## At1g21080 At1g21080/T22I11_9, Arabidopsis thaliana

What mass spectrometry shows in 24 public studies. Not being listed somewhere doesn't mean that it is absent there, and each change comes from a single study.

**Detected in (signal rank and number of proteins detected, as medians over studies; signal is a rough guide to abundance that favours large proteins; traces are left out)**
• seed  rank 2000 of 7800 (1 study)
• seedling  rank 1900 of 5600 (6 studies, 910 to 3000)
• root  rank 2300 of 7100 (4 studies, 1700 to 4100)
• dry seed  rank 1500 of 2800 (1 study)
• leaf  rank 1700 of 3000 (5 studies, 1500 to 2200)
• whole plant  rank 2300 of 4600 (5 studies, 1600 to 3700)
• leaf epidermis  rank 2200 of 3700 (1 study)
• leaf epidermis (Arabidopsis thaliana with Fusarium graminearum)  rank 2400 of 3600 (1 study)

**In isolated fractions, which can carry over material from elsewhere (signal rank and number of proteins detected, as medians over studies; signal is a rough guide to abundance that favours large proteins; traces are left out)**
• cultured cells, clathrin-coated vesicles  rank 760 of 3400 (1 study)

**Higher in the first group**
• Arabidopsis thaliana plants; nitrogen starvation vs control with nitrogen, in atg5 knockout: 1.6x (n=4)
• Arabidopsis thaliana plants; nitrogen starvation vs control with nitrogen, in atg7 knockout: 1.5x (n=4)
• Arabidopsis thaliana plants; nitrogen starvation vs control with nitrogen, in atg8 nine-gene mutant: 1.5x (n=4)

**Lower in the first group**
• seeds of Arabidopsis thaliana accession Col-0; imbibed (48 h) vs freshly harvested seeds, polysomal fraction: 3.7x (n=3)
• whole seedlings of Arabidopsis thaliana Col-0 grown 3 days in the dark; 72 h white light vs 0 h (etiolated): 1.7x (n=3)
• whole seedlings of Arabidopsis thaliana Col-0 grown 3 days in the dark; 96 h white light vs 0 h (etiolated): 1.7x (n=3)
• Arabidopsis thaliana Col-0 plants; nitrogen starvation vs control with nitrogen: 2x (n=4)
• Arabidopsis thaliana plants; carbon starvation vs control with carbon, in atg5 knockout: 3.4x (n=4)